== Ceramides in conditioned medium of human omental adipocytes co-cultured with SKOV3ip1 ovarian cancer cells ==

Primary human omental adipocytes were grown together with SKOV3ip1, an intraperitoneally selected subline of the SKOV3 ovarian cancer line, for 18 hours. The set-up mimics ovarian cancer metastasis to the omentum, where tumour cells trigger lipolysis in fat cells and use the released lipids. Ceramides in the shared culture medium were measured with a targeted sphingolipid panel.

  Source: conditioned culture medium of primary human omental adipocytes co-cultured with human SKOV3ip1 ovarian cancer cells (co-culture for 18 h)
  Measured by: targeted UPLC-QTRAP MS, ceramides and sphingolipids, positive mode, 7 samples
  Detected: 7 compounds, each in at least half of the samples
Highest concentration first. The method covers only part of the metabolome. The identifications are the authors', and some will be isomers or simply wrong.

Cer 18:1;O2/16:0; Cer 18:1;O2/24:0; Cer 18:1;O2/18:0; Cer 18:1;O2/20:0; Cer 18:1;O2/14:0; Cer 18:1;O2/18:1; Cer 18:0;O2/18:0.

Cer 18:1;O2/16:0 is the most abundant species, followed by Cer 18:1;O2/24:0, a common pattern for ceramides made by CerS5/6 and CerS2. A dihydroceramide, Cer 18:0;O2/18:0, is detected at a low level. Because both cell types share the medium, its contents cannot be assigned to either one.